**Proteasome subunit alpha type (LOC100803124), Glycine max [I1LSZ7]**

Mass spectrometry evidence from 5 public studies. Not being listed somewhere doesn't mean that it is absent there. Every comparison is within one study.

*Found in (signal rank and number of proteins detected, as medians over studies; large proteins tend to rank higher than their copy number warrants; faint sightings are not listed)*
• leaf — rank 620 of 4500 (2 studies, 610 to 640)
• alternative protein food — rank 1100 of 4300 (1 study)
• radicle — rank 1500 of 3100 (1 study)
• root — rank 2000 of 5500 (1 study)